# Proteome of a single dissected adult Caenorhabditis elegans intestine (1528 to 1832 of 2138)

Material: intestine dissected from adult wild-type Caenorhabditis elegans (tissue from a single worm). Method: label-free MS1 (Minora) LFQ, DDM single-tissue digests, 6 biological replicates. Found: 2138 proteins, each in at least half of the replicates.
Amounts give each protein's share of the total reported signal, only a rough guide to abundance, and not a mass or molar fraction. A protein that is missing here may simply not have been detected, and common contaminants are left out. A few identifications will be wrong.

| Symbol | Name | Abundance (ppm) | Seen in |
| --- | --- | --- | --- |
| kin-1 | cAMP-dependent protein kinase catalytic subunit | 21 | 6/6 |
| cpg-1 | Chondroitin proteoglycan 1 | 21 | 4/6 |
| CELE_F53F1.2 | Aldo_ket_red domain-containing protein | 20 | 5/6 |
| lec-11 | Galectin | 20 | 6/6 |
| spds-1 | PABS domain-containing protein | 20 | 3/6 |
| ZK1320.2 | Uncharacterized protein ZK1320.2 | 20 | 6/6 |
| cdd-1 | Cytidine deaminase | 20 | 5/6 |
| rskn-2 | Putative ribosomal protein S6 kinase alpha-2 | 20 | 6/6 |
| lmtr-5 | Late endosomal/lysosomal adaptor and MAPK and MTOR activator 5 | 20 | 6/6 |
| C26C6.9 | GOLD domain-containing protein | 20 | 6/6 |
| C10G8.8 | HABP4_PAI-RBP1 domain-containing protein | 20 | 6/6 |
| slc-17.6 | MFS domain-containing protein | 20 | 6/6 |
| ruvb-2 | RuvB-like 2 | 20 | 5/6 |
| timm-17B.1 | Probable mitochondrial import inner membrane translocase subunit tim-17B.1 | 20 | 6/6 |
| ubxn-2 | UBX domain-containing protein 2 | 20 | 6/6 |
| mrps-9 | Small ribosomal subunit protein uS9m | 20 | 6/6 |
| C50D2.7 | Probable ADP-dependent glucokinase | 20 | 5/6 |
| lpd-8 | NFU1 iron-sulfur cluster scaffold homolog, mitochondrial | 20 | 6/6 |
| algn-2 | Alpha-1,3/1,6-mannosyltransferase ALG2 | 20 | 6/6 |
| ckc-1 | Choline Kinase C | 19 | 4/6 |
| paqr-1 | Progestin and adipoQ receptor-like protein 1 | 19 | 6/6 |
| C39D10.7 | Chitin-binding type-2 domain-containing protein | 19 | 4/6 |
| C34H4.2 | CUB_2 domain-containing protein | 19 | 6/6 |
| dct-11 | DAF-16/FOXO Controlled, germline Tumor affecting | 19 | 6/6 |
| Y45G12B.3 | L-2-hydroxyglutarate dehydrogenase, mitochondrial | 19 | 5/6 |
| mppa-1 | Mitochondrial-processing peptidase subunit alpha | 19 | 6/6 |
| CELE_K09E2.3 | DUF1513 domain-containing protein | 19 | 4/6 |
| CELE_F02E9.1 | Vacuolar ATPase assembly protein VMA22 | 19 | 6/6 |
| prx-19 | Putative peroxisomal biogenesis factor 19 | 19 | 5/6 |
| ndg-4 | NRF domain-containing protein | 19 | 6/6 |
| mrpl-11 | Large ribosomal subunit protein uL11m | 19 | 5/6 |
| sao-1 | Suppressor of aph-1 | 19 | 5/6 |
| rsp-1 | Probable splicing factor, arginine/serine-rich 1 | 19 | 6/6 |
| dao-3 | methenyltetrahydrofolate cyclohydrolase | 19 | 5/6 |
| CELE_T04A8.7 | 1,4-alpha-glucan branching enzyme | 19 | 4/6 |
| aps-1 | AP complex subunit sigma | 19 | 6/6 |
| ttr-36 | TransThyretin-Related family domain | 19 | 5/6 |
| skr-2 | Skp1-related protein | 19 | 5/6 |
| fahd-1 | Oxaloacetate tautomerase fahd-1, mitochondrial | 18 | 6/6 |
| C10C5.4 | N-acyl-aliphatic-L-amino acid amidohydrolase | 18 | 5/6 |
| CELE_T13H5.8 | Cleft lip and palate transmembrane protein 1-like protein | 18 | 5/6 |
| ttr-47 | TransThyretin-Related family domain | 18 | 6/6 |
| CELE_M142.5 | AD domain-containing protein | 18 | 6/6 |
| lmp-2 | LAMP (Lysosome-associated membrane protein) homolog | 18 | 6/6 |
| mrps-17 | Small ribosomal subunit protein uS17m | 18 | 6/6 |
| rmd-1 | Regulator of microtubule dynamics protein 1 | 18 | 3/6 |
| eif-1 | SUI1 domain-containing protein | 18 | 6/6 |
| CELE_ZK418.5 | BOS complex subunit TMEM147 | 18 | 6/6 |
| algn-5 | dolichyl-phosphate beta-glucosyltransferase | 18 | 6/6 |
| mrps-7 | Small ribosomal subunit protein uS7m | 18 | 6/6 |
| sur-7 | SUppressor of activated let-60 Ras | 18 | 5/6 |
| CELE_R119.3 | DeHydrogenases, Short chain | 18 | 6/6 |
| CELE_F10A3.4 | CUB_2 domain-containing protein | 18 | 4/6 |
| let-2 | Collagen alpha-2(IV) chain | 18 | 5/6 |
| mrps-31 | Small ribosomal subunit protein mS31 | 18 | 6/6 |
| ubc-7 | Probable ubiquitin-conjugating enzyme E2 7 | 18 | 5/6 |
| lpin-1 | LNS2 domain-containing protein | 17 | 5/6 |
| pbo-4 | Na(+)/H(+) exchanger protein 7 | 17 | 5/6 |
| vps-4 | vesicle-fusing ATPase | 17 | 5/6 |
| istr-1 | IST1 homolog | 17 | 6/6 |
| CELE_F28C6.8 | Phosphatidylglycerophosphatase and protein-tyrosine phosphatase 1 | 17 | 6/6 |
| mpst-1 | Putative thiosulfate sulfurtransferase mpst-1 | 17 | 6/6 |
| comt-3 | Catechol-O-MethylTransferase family | 17 | 5/6 |
| fmo-1 | Flavin-containing monooxygenase | 17 | 6/6 |
| fars-2 | phenylalanine--tRNA ligase | 17 | 6/6 |
| C07A12.7 | GAT domain-containing protein | 17 | 5/6 |
| tba-6 | Tubulin alpha chain | 17 | 6/6 |
| CELE_Y105E8A.11 | BolA-like protein 3 | 17 | 6/6 |
| inos-1 | inositol-3-phosphate synthase | 17 | 3/6 |
| CELE_Y43F8C.7 | ER membrane protein complex subunit 10 | 17 | 6/6 |
| mrpl-51 | Large ribosomal subunit protein mL51 | 17 | 5/6 |
| CELE_Y54G11A.2 | Coiled-coil domain-containing protein 25 | 17 | 4/6 |
| CELE_T04B8.5 | Solute carrier family 12 member 9 | 17 | 6/6 |
| cah-5 | Putative carbonic anhydrase 5 | 17 | 4/6 |
| acl-14 | PlsC domain-containing protein | 17 | 6/6 |
| exl-1 | Chloride intracellular channel exl-1 | 17 | 5/6 |
| hxk-2 | Phosphotransferase | 17 | 6/6 |
| mrps-18C | Large ribosomal subunit protein uL3m | 16 | 6/6 |
| CELE_Y73E7A.1 | HMG box domain-containing protein | 16 | 6/6 |
| ZK512.4 | Signal recognition particle 9 kDa protein | 16 | 6/6 |
| tax-6 | Serine/threonine-protein phosphatase 2B catalytic subunit | 16 | 6/6 |
| bca-1 | Beta carbonic anhydrase 1 | 16 | 6/6 |
| dhs-13 | DeHydrogenases, Short chain | 16 | 6/6 |
| rpb-5 | DNA-directed RNA polymerases I, II, and III subunit RPABC1 | 16 | 6/6 |
| CELE_Y76B12C.3 | Sep15_SelM domain-containing protein | 16 | 5/6 |
| tmem-189 | Lipid_desat domain-containing protein | 16 | 5/6 |
| CELE_F35G12.12 | 26S proteasome non-ATPase regulatory subunit 5 | 16 | 3/6 |
| mrpl-24 | Large ribosomal subunit protein uL24m | 16 | 6/6 |
| C38C10.2 | Uncharacterized transporter slc-17.2 | 16 | 5/6 |
| cash-1 | Striatin domain-containing protein | 16 | 5/6 |
| nft-1 | Nitrilase and fragile histidine triad fusion protein NitFhit | 16 | 5/6 |
| dbn-1 | DreBriN 1/DreBriN-like (Where Drebrin is from Developmentally REgulated BRaIN protein) family homolog | 16 | 5/6 |
| rer-1 | Protein RER1 homolog | 16 | 4/6 |
| thn-2 | THaumatiN family | 16 | 6/6 |
| uaf-2 | U2AF splicing factor | 16 | 6/6 |
| nduo-4 | NADH-ubiquinone oxidoreductase chain 4 | 16 | 6/6 |
| CELE_Y38E10A.22 | Armadillo-type protein | 16 | 3/6 |
| mrps-30 | Mitochondrial Ribosomal Protein, Small | 16 | 6/6 |
| coq-1 | COenzyme Q (Ubiquinone) biosynthesis | 16 | 5/6 |
| CELE_F52B5.2 | Protein kinase domain-containing protein | 15 | 3/6 |
| fath-1 | Fatty acid 2-hydroxylase | 15 | 6/6 |
| CELE_T06D8.9 | Store-operated calcium entry-associated regulatory factor | 15 | 5/6 |
| tag-196 | Cathepsin F | 15 | 6/6 |
| ttll-12 | Tubulin--tyrosine ligase-like protein 12 | 15 | 3/6 |
| C04H5.1 | Multifunctional methyltransferase subunit TRM112-like protein | 15 | 4/6 |
| CELE_F13B6.2 | CUB_2 domain-containing protein | 15 | 4/6 |
| mrps-11 | Mitochondrial Ribosomal Protein, Small | 15 | 5/6 |
| golg-4 | GRIP domain-containing protein | 15 | 6/6 |
| cest-9.1 | COesterase domain-containing protein | 15 | 6/6 |
| mrpl-34 | L51_S25_CI-B8 domain-containing protein | 15 | 6/6 |
| fmo-5 | Flavin-containing monooxygenase | 15 | 5/6 |
| inx-17 | Innexin-17 | 15 | 6/6 |
| C53D5.5 | Gamma-glutamyltranspeptidase 1 | 15 | 5/6 |
| rsp-8 | RRM domain-containing protein | 15 | 6/6 |
| emc-3 | ER membrane protein complex subunit 3 | 14 | 6/6 |
| eat-3 | Dynamin-like 120 kDa protein, mitochondrial | 14 | 5/6 |
| ubc-12 | NEDD8-conjugating enzyme ubc-12 | 14 | 5/6 |
| C35A11.4 | MFS domain-containing protein | 14 | 6/6 |
| lin-10 | Protein lin-10 | 14 | 6/6 |
| casc-3 | Protein CASC3 | 14 | 6/6 |
| CELE_F35E12.6 | CUB_2 domain-containing protein | 14 | 5/6 |
| ndx-9 | NAD-capped RNA hydrolase ndx-9 | 14 | 6/6 |
| bag-1 | BAG family molecular chaperone regulator 1 | 14 | 6/6 |
| CELE_F26A3.1 | Lipid droplet-associated hydrolase | 14 | 6/6 |
| rnr-1 | Ribonucleoside-diphosphate reductase large subunit | 14 | 3/6 |
| sqst-2 | ZZ-type domain-containing protein | 14 | 5/6 |
| CELE_F27C1.2 | Copper transport protein | 14 | 5/6 |
| CELE_Y116A8C.30 | NADH dehydrogenase [ubiquinone] 1 alpha subcomplex subunit 12 | 14 | 6/6 |
| clec-47 | C-type lectin domain-containing protein | 14 | 5/6 |
| der-2 | Derlin-2 | 14 | 5/6 |
| mrpl-20 | Mitochondrial Ribosomal Protein, Large | 14 | 6/6 |
| acp-5 | ACid Phosphatase family | 14 | 5/6 |
| rpac-19 | Probable DNA-directed RNA polymerases I and III subunit RPAC2 | 14 | 6/6 |
| cec-1 | Chromo domain-containing protein cec-1 | 14 | 5/6 |
| F08B12.4 | Uncharacterized protein F08B12.4 | 14 | 4/6 |
| tmed-3 | GOLD domain-containing protein | 14 | 6/6 |
| tin-10 | Mitochondrial import inner membrane translocase subunit Tim10 | 14 | 6/6 |
| mct-3 | MFS domain-containing protein | 14 | 6/6 |
| prdx-6 | 1-Cys peroxiredoxin | 14 | 4/6 |
| dap-3 | Mammalian cell Death Associated Protein related | 14 | 6/6 |
| CELE_T25G3.3 | 60S ribosomal export protein NMD3 | 14 | 6/6 |
| cas-1 | C-CAP/cofactor C-like domain-containing protein | 14 | 5/6 |
| glo-1 | Ras-related protein Rab | 14 | 6/6 |
| mrp-3 | Uncharacterized protein | 14 | 5/6 |
| cps-6 | Endonuclease G, mitochondrial | 14 | 6/6 |
| spcs-1 | Signal peptidase complex subunit 1 | 13 | 5/6 |
| CELE_F55G11.4 | CUB_2 domain-containing protein | 13 | 4/6 |
| snap-29 | Soluble NSF attachment protein 29 | 13 | 6/6 |
| CELE_F25E2.2 | ShKT domain-containing protein | 13 | 5/6 |
| unc-43 | Calcium/calmodulin-dependent protein kinase type II | 13 | 5/6 |
| sql-1 | Suppressor of gpa-3QL dye-filling defect | 13 | 5/6 |
| mrps-6 | Mitochondrial Ribosomal Protein, Small | 13 | 6/6 |
| F25B5.3 | Putative cytosolic 5'-nucleotidase 3 | 13 | 5/6 |
| grd-3 | Ground-like domain-containing protein | 13 | 3/6 |
| tram-1 | Translocating chain-associated membrane protein | 13 | 5/6 |
| acp-6 | ACid Phosphatase family | 13 | 3/6 |
| mce-1 | Mitochondrial methylmalonyl-CoA epimerase | 13 | 6/6 |
| mog-2 | Probable U2 small nuclear ribonucleoprotein A' | 13 | 6/6 |
| ceeh-2 | Epoxide hydrolase 2 | 13 | 6/6 |
| pfd-1 | Probable prefoldin subunit 1 | 13 | 5/6 |
| srp-7 | SERPIN domain-containing protein | 13 | 5/6 |
| fnta-1 | FarNesylTransferase, Alpha subunit | 13 | 4/6 |
| spin-1 | MFS domain-containing protein | 13 | 5/6 |
| aat-6 | Amino acid transporter protein 6 | 13 | 5/6 |
| atgp-1 | alpha-glucosidase | 13 | 5/6 |
| lact-9 | Beta-lactamase domain-containing protein | 13 | 6/6 |
| cox-15 | Cytochrome OXidase assembly protein | 13 | 6/6 |
| lact-2 | Beta-lactamase domain-containing protein 2 | 13 | 5/6 |
| rnp-3 | RNP (RRM RNA binding domain) containing | 12 | 6/6 |
| gst-42 | Probable maleylacetoacetate isomerase | 12 | 4/6 |
| spp-10 | SaPosin-like Protein family | 12 | 6/6 |
| clp-1 | Calpain clp-1 | 12 | 4/6 |
| CELE_Y54H5A.1 | CAF1C_H4-bd domain-containing protein | 12 | 3/6 |
| C03A3.2 | Transmembrane protein 104 homolog | 12 | 4/6 |
| ufd-3 | Ubiquitin fusion degradation protein 3 homolog | 12 | 4/6 |
| C18E9.2 | Translocation protein SEC62 | 12 | 5/6 |
| fut-8 | Alpha-(1,6)-fucosyltransferase | 12 | 5/6 |
| sago-1 | Piwi-like protein | 12 | 4/6 |
| rsp-4 | Probable splicing factor, arginine/serine-rich 4 | 12 | 6/6 |
| CELE_K02F3.9 | DUF148 domain-containing protein | 12 | 6/6 |
| CELE_F55A11.1 | EF-hand domain-containing protein | 12 | 6/6 |
| cdap-2 | CD2AP homolog | 12 | 5/6 |
| nck-1 | NCK (Non-Catalytic region of tyrosine Kinase) adaptor protein family | 12 | 6/6 |
| CELE_T10F2.2 | Mitochondrial ornithine transporter 1 | 12 | 5/6 |
| CELE_H06H21.8 | CHK domain-containing protein | 12 | 3/6 |
| CELE_Y48G10A.3 | Protein NDRG3 | 12 | 3/6 |
| CELE_ZK546.2 | Leucine-rich repeat-containing protein 57 | 12 | 5/6 |
| vps-28 | Vacuolar protein sorting-associated protein 28 homolog | 12 | 6/6 |
| gpa-16 | Guanine nucleotide-binding protein alpha-16 subunit | 12 | 6/6 |
| pnp-1 | Purine nucleoside phosphorylase | 12 | 5/6 |
| kgb-1 | GLH-binding kinase 1 | 12 | 4/6 |
| mtp-18 | Mitochondrial fission process protein 1 | 12 | 6/6 |
| Y92H12BL.1 | Threonylcarbamoyladenosine tRNA methylthiotransferase | 11 | 6/6 |
| CELE_F39H2.3 | GCV_T domain-containing protein | 11 | 6/6 |
| CELE_F40G9.17 | Ankyrin_rpt-contain_dom domain-containing protein | 11 | 3/6 |
| gpx-1 | Glutathione peroxidase 1 | 11 | 6/6 |
| znf-598 | RING-type E3 ubiquitin transferase | 11 | 5/6 |
| mrpl-9 | 39S ribosomal protein L9, mitochondrial | 11 | 6/6 |
| ajm-1 | Apical junction molecule ajm-1 | 11 | 5/6 |
| aos-1 | SUMO-activating enzyme subunit aos-1 | 11 | 3/6 |
| CELE_F09E5.11 | Transmembrane protein 199 | 11 | 6/6 |
| F14E5.2 | Golgi apparatus protein 1 homolog | 11 | 5/6 |
| lact-4 | Beta-lactamase domain-containing protein | 11 | 6/6 |
| fbxa-156 | F-box domain-containing protein | 11 | 4/6 |
| fecl-1 | FErroChelatase-Like | 11 | 6/6 |
| pes-7 | Patterned Expression Site | 11 | 6/6 |
| CELE_Y54F10AL.1 | GDT1 family protein | 11 | 6/6 |
| CELE_Y105E8A.2 | MRH domain-containing protein | 11 | 5/6 |
| gst-13 | Glutathione S-Transferase | 11 | 4/6 |
| C25H3.7 | GST_C_6 domain-containing protein | 11 | 6/6 |
| gsp-1 | Serine/threonine-protein phosphatase PP1-alpha | 11 | 5/6 |
| lsm-8 | U6 snRNA-associated Sm-like protein LSm8 | 11 | 5/6 |
| rsl-24D1 | Probable ribosome biogenesis protein RLP24 | 11 | 6/6 |
| ttr-15 | Transthyretin-like protein 15 | 11 | 5/6 |
| cest-17 | Carboxylic ester hydrolase | 11 | 5/6 |
| C01G10.9 | Methylthioribose-1-phosphate isomerase | 11 | 3/6 |
| stim-1 | Stromal interaction molecule 1 | 11 | 5/6 |
| mrpl-45 | Large ribosomal subunit protein mL45 | 11 | 6/6 |
| nubp-1 | Cytosolic Fe-S cluster assembly factor NUBP1 homolog | 11 | 3/6 |
| asns-2 | Asparagine synthetase [glutamine-hydrolyzing] | 11 | 5/6 |
| CELE_F30F8.9 | LETM1 domain-containing protein | 11 | 6/6 |
| mrps-23 | Small ribosomal subunit protein mS23 | 11 | 6/6 |
| CELE_ZK228.3 | Acetyltransf_18 domain-containing protein | 10 | 3/6 |
| ubxn-4 | UBX domain-containing protein 4 | 10 | 6/6 |
| F54C8.7 | Uncharacterized protein F54C8.7 | 10 | 4/6 |
| CELE_W04C9.4 | Uncharacterized protein | 10 | 3/6 |
| dod-24 | CUB_2 domain-containing protein | 10 | 3/6 |
| dct-17 | CUB_2 domain-containing protein | 10 | 5/6 |
| mrps-5 | Small ribosomal subunit protein uS5m | 10 | 5/6 |
| dnj-9 | J domain-containing protein | 10 | 4/6 |
| csn-4 | COP9 signalosome complex subunit 4 | 10 | 5/6 |
| dyrb-1 | Dynein light chain roadblock | 10 | 5/6 |
| sds-22 | Protein phosphatase 1 regulatory subunit SDS22 homolog | 10 | 4/6 |
| pld-1 | Phospholipase | 10 | 6/6 |
| C49C3.9 | CUB_2 domain-containing protein | 10 | 4/6 |
| ZK1073.1 | Uncharacterized protein ZK1073.1 | 10 | 3/6 |
| his-24 | Histone 24 | 10 | 6/6 |
| amph-1 | AMPHiphysin homolog | 10 | 5/6 |
| pqn-27 | Prion-like-(Q/N-rich)-domain-bearing protein | 10 | 4/6 |
| ero-1 | Endoplasmic reticulum oxidoreductin-1 | 10 | 5/6 |
| cchl-1 | Probable holocytochrome-c-type synthase | 10 | 6/6 |
| mppb-1 | Mitochondrial-processing peptidase subunit beta | 10 | 6/6 |
| bub-3 | Mitotic checkpoint protein bub-3 | 10 | 4/6 |
| upb-1 | CN hydrolase domain-containing protein | 9.9 | 4/6 |
| mrps-15 | Small ribosomal subunit protein uS15m | 9.9 | 4/6 |
| ldh-1 | L-lactate dehydrogenase | 9.9 | 4/6 |
| lgg-1 | Protein lgg-1 | 9.8 | 6/6 |
| cest-33 | Esterase cest-33 | 9.8 | 3/6 |
| unc-18 | Acetylcholine regulator unc-18 | 9.7 | 6/6 |
| F46B6.12 | UPF0587 protein F46B6.12 | 9.7 | 4/6 |
| CELE_E04F6.8 | Cuticle protein | 9.6 | 5/6 |
| cdf-2 | Cation Diffusion Facilitator family | 9.6 | 5/6 |
| spp-5 | Saposin B-type domain-containing protein | 9.5 | 4/6 |
| chil-10 | GH18 domain-containing protein | 9.5 | 4/6 |
| laat-1 | Lysosomal amino acid transporter 1 | 9.5 | 6/6 |
| mrps-34 | Mitochondrial Ribosomal Protein, Small | 9.4 | 6/6 |
| CELE_ZK856.7 | Secreted protein | 9.4 | 5/6 |
| CELE_F48E3.4 | Peptidase S1 domain-containing protein | 9.4 | 3/6 |
| txdc-9 | Thioredoxin domain-containing protein 9 | 9.4 | 3/6 |
| hoe-1 | Zinc phosphodiesterase ELAC protein 2 homolog | 9.3 | 6/6 |
| CELE_F36A2.9 | Lipase_GDSL domain-containing protein | 9.3 | 4/6 |
| F09G8.7 | Uncharacterized protein F09G8.7 | 9.3 | 4/6 |
| pfas-1 | Probable phosphoribosylformylglycinamidine synthase | 9.3 | 4/6 |
| mboa-2 | O-acyltransferase | 9.2 | 5/6 |
| CELE_F20G2.1 | DeHydrogenases, Short chain | 9.2 | 4/6 |
| emb-9 | Collagen alpha-1(IV) chain | 9.2 | 5/6 |
| rpoa-49 | RNA POlymerase I (A) subunit | 9.2 | 6/6 |
| szy-2 | Suppressor of ZYg-1 | 9.2 | 5/6 |
| CELE_K12H6.6 | TLC domain-containing protein | 9.2 | 6/6 |
| dohh-1 | Deoxyhypusine hydroxylase | 9.1 | 4/6 |
| CELE_F53F4.16 | Uncharacterized protein | 9.1 | 6/6 |
| cln-3.1 | Battenin | 9 | 5/6 |
| thn-1 | THaumatiN family | 9 | 4/6 |
| tag-131 | Neuferricin homolog | 9 | 6/6 |
| CELE_D1022.4 | DLH domain-containing protein | 9 | 3/6 |
| acl-5 | PlsC domain-containing protein | 9 | 6/6 |
| lbp-4 | Fatty acid-binding protein homolog 4 | 8.9 | 4/6 |
| mrpl-54 | Mitochondrial Ribosomal Protein, Large | 8.9 | 5/6 |
| cyn-12 | Peptidyl-prolyl cis-trans isomerase | 8.9 | 5/6 |
| hrg-4 | Heme transporter hrg-4 | 8.9 | 5/6 |
| CELE_F53C11.1 | CUB_2 domain-containing protein | 8.8 | 6/6 |
| CELE_Y111B2A.12 | WD_REPEATS_REGION domain-containing protein | 8.8 | 3/6 |
| alh-11 | Aldedh domain-containing protein | 8.8 | 5/6 |
| tbcb-1 | Tubulin-specific chaperone B | 8.8 | 5/6 |
| mrpl-50 | 39S ribosomal protein L50, mitochondrial | 8.8 | 6/6 |
| F36G3.2 | Uncharacterized protein F36G3.2 | 8.7 | 3/6 |
| ger-1 | GDP-L-fucose synthase | 8.7 | 3/6 |
| ufc-1 | Ubiquitin-fold modifier-conjugating enzyme 1 | 8.5 | 5/6 |
| CELE_T28D6.7 | START domain-containing protein | 8.5 | 5/6 |
| mrpl-16 | 39S ribosomal protein L16, mitochondrial | 8.5 | 6/6 |
| dnj-21 | Mitochondrial import inner membrane translocase subunit TIM14 | 8.5 | 6/6 |
| CELE_K11H12.3 | Hyphal_reg_CWP domain-containing protein | 8.5 | 6/6 |
| klc-2 | Kinesin light chain | 8.4 | 5/6 |
| cgt-3 | Ceramide glucosyltransferase 3 | 8.4 | 5/6 |
| tmem-208 | Transmembrane protein 208 | 8.4 | 5/6 |
| sdhd-1 | Putative succinate dehydrogenase [ubiquinone] cytochrome b small subunit, mitochondrial | 8.3 | 4/6 |
| spr-2 | Suppressor of presenilin-2 | 8.3 | 5/6 |
| CELE_F07A11.5 | Ribokinase | 8.2 | 3/6 |
| cyp-25a1 | CYtochrome P450 family | 8.2 | 6/6 |
| zig-7 | Zwei Ig domain protein zig-7 | 8.2 | 4/6 |
| CELE_Y43C5A.2 | Fibrinogen C-terminal domain-containing protein | 8.1 | 5/6 |
| CELE_K06A9.1 | VWFA domain-containing protein | 8.1 | 4/6 |
| acdh-13 | Acyl CoA DeHydrogenase | 8.1 | 5/6 |
| CELE_F53G2.12 | Complex1_LYR_dom domain-containing protein | 8.1 | 4/6 |
| cnb-1 | Protein phosphatase 2B regulatory subunit cnb-1 | 8 | 5/6 |